**hspa2 Heat shock protein family A (Hsp70) member 2, Xenopus tropicalis [A0A6I8QIN1]**

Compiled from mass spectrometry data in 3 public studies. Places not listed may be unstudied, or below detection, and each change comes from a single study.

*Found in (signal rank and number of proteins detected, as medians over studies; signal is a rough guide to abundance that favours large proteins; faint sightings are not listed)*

toe tip: no. 110 of 2300 (1 study)
stratum corneum: no. 79 of 290 (1 study)
toe tip with claw: no. 270 of 2100 (1 study)
back skin: no. 280 of 2100 (1 study)

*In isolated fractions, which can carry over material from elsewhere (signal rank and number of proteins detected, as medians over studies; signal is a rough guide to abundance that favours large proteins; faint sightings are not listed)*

skin, stratum corneum: no. 71 of 1200 (1 study)

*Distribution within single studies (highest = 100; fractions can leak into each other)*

toe tip 100, toe tip with claw 51, back skin 48

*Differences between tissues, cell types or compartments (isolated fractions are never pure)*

Xenopus tropicalis; clawless outer toe tips vs back skin: 2-fold higher (n=3)